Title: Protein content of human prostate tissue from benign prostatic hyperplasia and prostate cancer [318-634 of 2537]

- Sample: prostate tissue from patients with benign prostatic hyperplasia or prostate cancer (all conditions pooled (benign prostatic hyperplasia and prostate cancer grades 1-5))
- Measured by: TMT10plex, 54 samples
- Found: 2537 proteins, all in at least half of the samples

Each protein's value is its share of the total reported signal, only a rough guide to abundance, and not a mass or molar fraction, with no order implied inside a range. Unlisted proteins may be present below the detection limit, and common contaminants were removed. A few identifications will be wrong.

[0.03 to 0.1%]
- A1BG [P04217]
- AARS1 [P49588]
- ACADVL [P49748]
- ACO1 [P21399]
- ACOT1/ACOT2 [Q86TX2]
- ACTC1/ACTA1 [P68032]
- ACTR1A [P61163]
- ACTR2 [P61160]
- ADH1B/ADH1A [P00325]
- AGR2 [O95994]
- AGRN [O00468]
- AHCY [P23526]
- AK1 [P00568]
- AK2 [P54819]
- AK3 [Q9UIJ7]
- AKAP12 [Q02952]
- ALDH1B1 [P30837]
- ALDH4A1 [P30038]
- ALDOC [P09972]
- AMBP [P02760]
- ANP32A [P39687]
- ANPEP [P15144]
- ANXA7 [P20073]
- AOC3 [Q16853]
- APCS [P02743]
- APEH [P13798]
- APEX1 [P27695]
- APOA4 [P06727]
- APRT [P07741]
- ARCN1 [P48444]
- ARF1/ARF3 [P84077]
- ARHGAP1 [Q07960]
- ARHGDIB [P52566]
- ARPC2 [O15144]
- ARPC5 [O15511]
- ASPN [Q9BXN1]
- ATP5F1C [P36542]
- ATP5PD [O75947]
- ATP5PO [P48047]
- ATP6V1B2 [P21281]
- B2M [P61769]
- CAND1 [Q86VP6]
- CAPG [P40121]
- CAPN1 [P07384]
- CAPNS1 [P04632]
- CAPZA1 [P52907]
- CAPZA2 [P47755]
- CAST [P20810]
- CAT [P04040]
- CBX3 [Q13185]
- CCT4 [P50991]
- CCT6A [P40227]
- CCT7 [Q99832]
- CES1 [P23141]
- CFL2 [Q9Y281]
- CIRBP [Q14011]
- CLIC4 [Q9Y696]
- CLU [P10909]
- CMAS [Q8NFW8]
- CMPK1 [P30085]
- CNP [P09543]
- COL15A1 [P39059]
- COL18A1 [P39060]
- COL1A1 [P02452]
- COL1A2 [P08123]
- COMT [P21964]
- COPB1 [P53618]
- COPB2 [P35606]
- COPG1 [Q9Y678]
- CORO1A [P31146]
- COX4I1 [P13073]
- COX5A [P20674]
- COX5B [P10606]
- CPNE3 [O75131]
- CPT2 [P23786]
- CRYZ [Q08257]
- CS [O75390]
- CTNNA1 [P35221]
- CTNNB1 [P35222]
- CTNND1 [O60716]
- CTSB [P07858]
- DBNL [Q9UJU6]
- DCTN2 [Q13561]
- DCXR [Q7Z4W1]
- DDAH1 [O94760]
- DDB1 [Q16531]
- DDT/DDTL [P30046]
- DDX1 [Q92499]
- DDX17 [Q92841]
- DDX5 [P17844]
- DECR1 [Q16698]
- DHX9 [Q08211]
- DLAT [P10515]
- DLD [P09622]
- DLST [P36957]
- DNPEP [Q9ULA0]
- DPT [Q07507]
- DUSP3 [P51452]
- ECH1 [Q13011]
- EEF1B2 [P24534]
- EEF1D [P29692]
- EEF1G [P26641]
- EIF5A/EIF5AL1/EIF5A2 [P63241]
- EPHX2 [P34913]
- EPRS1 [P07814]
- ERH [P84090]
- ERLIN2 [O94905]
- ERP44 [Q9BS26]
- ESD [P10768]
- ETFA [P13804]
- ETFB [P38117]
- F2 [P00734]
- FBN1 [P35555]
- FBP1 [P09467]
- FH [P07954]
- FHL2 [Q14192]
- FKBP1A [P62942]
- FKBP4 [Q02790]
- FKBP5 [Q13451]
- GANAB [Q14697]
- GDF15 [Q99988]
- GDI1 [P31150]
- GFPT1 [Q06210]
- GGCT [O75223]
- GLG1 [Q92896]
- GNAI2 [P04899]
- GOLM1 [Q8NBJ4]
- GOT2 [P00505]
- GPX3 [P22352]
- GPX4 [P36969]
- GRHPR [Q9UBQ7]
- GSS [P48637]
- GSTO1 [P78417]
- H1-0 [P07305]
- H2AC18/H2AC14/H2AC12/… [Q6FI13]
- H3C1/H3-4 [P68431]
- HADH [Q16836]
- HDLBP [Q00341]
- HEBP2 [Q9Y5Z4]
- HEXA [P06865]
- HNRNPA0 [Q13151]
- HNRNPF [P52597]
- HNRNPH3 [P31942]
- HNRNPUL2 [Q1KMD3]
- HP1BP3 [Q5SSJ5]
- HRG [P04196]
- HSD17B10 [Q99714]
- HSPA4 [P34932]
- IDH3A [P50213]
- IGLL5/IGLC1 [B9A064]
- IMMT [Q16891]
- ITGA5 [P08648]
- ITIH1 [P19827]
- ITIH2 [P19823]
- JUP [P14923]
- KANK2 [Q63ZY3]
- KHSRP [Q92945]
- KIF5B [P33176]
- KPNB1 [Q14974]
- KRT7 [P08729]
- KTN1 [Q86UP2]
- LAP3 [P28838]
- LASP1 [Q14847]
- LGALS3 [P17931]
- LIMS1 [P48059]
- LMOD1 [P29536]
- MAOA [P21397]
- MAP1B [P46821]
- MAP4 [P27816]
- MATN2 [O00339]
- MATR3 [P43243]
- MFAP4 [P55083]
- MIF [P14174]
- MVP [Q14764]
- MYL12A/MYL12B [P19105]
- MYO1C [O00159]
- NAPA [P54920]
- NAXE [Q8NCW5]
- NDUFS1 [P28331]
- NES [P48681]
- NIBAN1 [Q9BZQ8]
- NIBAN2 [Q96TA1]
- NIT2 [Q9NQR4]
- NME2/NME2P1 [P22392]
- NONO [Q15233]
- NPC2 [P61916]
- NPEPPS [P55786]
- NSF [P46459]
- NUCB1 [Q02818]
- NUTF2 [P61970]
- OLA1 [Q9NTK5]
- OLFML1 [Q6UWY5]
- ORM1 [P02763]
- PACSIN2 [Q9UNF0]
- PAICS [P22234]
- PARP1 [P09874]
- PARVA [Q9NVD7]
- PCBP2 [Q15366]
- PCCB [P05166]
- PCMT1 [P22061]
- PDHA1 [P08559]
- PDHB [P11177]
- PDIA5 [Q14554]
- PDIA6 [Q15084]
- PDLIM3 [Q53GG5]
- PDLIM4 [P50479]
- PEA15 [Q15121]
- PFKP [Q01813]
- PGD [P52209]
- PGLS [O95336]
- PGM2 [Q96G03]
- PGM3 [O95394]
- PHB2 [Q99623]
- PHPT1 [Q9NRX4]
- PPA2 [Q9H2U2]
- PPL [O60437]
- PPP1CB [P62140]
- PPP2R1A [P30153]
- PRDX4 [Q13162]
- PRDX5 [P30044]
- PREP [P48147]
- PRKAR2A [P13861]
- PRKDC [P78527]
- PSMA1 [P25786]
- PSMA2 [P25787]
- PSMA4 [P25789]
- PSMA5 [P28066]
- PSMA6 [P60900]
- PSMA7 [O14818]
- PSMC4 [P43686]
- PSMC5 [P62195]
- PSMC6 [P62333]
- PSME1 [Q06323]
- PSME2 [Q9UL46]
- PTBP1 [P26599]
- PTGES3 [Q15185]
- PTGR1 [Q14914]
- PTMA [P06454]
- PURA [Q00577]
- PYCR1 [P32322]
- RAB11A/RAB11B [P62491]
- RAB2A/RAB2B [P61019]
- RAB3D [O95716]
- RAB7A [P51149]
- RAN [P62826]
- RAP1B/RAP1BL [P61224]
- RBP4 [P02753]
- RCN1 [Q15293]
- RDH11 [Q8TC12]
- RHOA [P61586]
- RNPEP [Q9H4A4]
- RO60 [P10155]
- RPL12 [P30050]
- RPL30 [P62888]
- RPLP2 [P05387]
- RPN1 [P04843]
- RPS17 [P08708]
- RPS19 [P39019]
- RPS27A/UBB/UBC [P62979]
- RPS3 [P23396]
- RPS3A [P61247]
- RPS5 [P46782]
- RSU1 [Q15404]
- RTN4 [Q9NQC3]
- RUVBL1 [Q9Y265]
- S100A10 [P60903]
- S100A8 [P05109]
- SART1 [O43290]
- SCP2 [P22307]
- SDHA [P31040]
- SEC31A [O94979]
- SEPTIN11 [Q9NVA2]
- SEPTIN2 [Q15019]
- SEPTIN9 [Q9UHD8]
- SERPINA3 [P01011]
- SERPINC1 [P01008]
- SERPINF1 [P36955]
- SERPING1 [P05155]
- SFN [P31947]
- SH3BGRL [O75368]
- SLC25A6 [P12236]
- SMS [P52788]
- SORBS2 [O94875]
- SRI [P30626]
- SRSF1 [Q07955]
- SRSF7 [Q16629]
- SUB1 [P53999]
- SUCLG1 [P53597]
- SUCLG2 [Q96I99]
- SYNCRIP [O60506]
- TCP1 [P17987]
- TES [Q9UGI8]
- TINAGL1 [Q9GZM7]
- TMED10 [P49755]
- TPM2 [P07951]
- TPM3 [P06753]
- TPSAB1/TPSB2 [Q15661]
- TPT1 [P13693]
- TRA2B [P62995]
- TUBB6 [Q9BUF5]
- TUBB8 [Q3ZCM7]
- TUFM [P49411]
- TXN [P10599]
- TXNL1 [O43396]
- UBE2N/UBE2NL [P61088]
- UGP2 [Q16851]
- UQCRB [P14927]
- UQCRC2 [P22695]
- USP14 [P54578]
- USP5 [P45974]
- UTRN [P46939]
- VCAN [P13611]
- VTN [P04004]
- WARS1 [P23381]
- YWHAB [P31946]
- YWHAH [Q04917]
- ZYX [Q15942]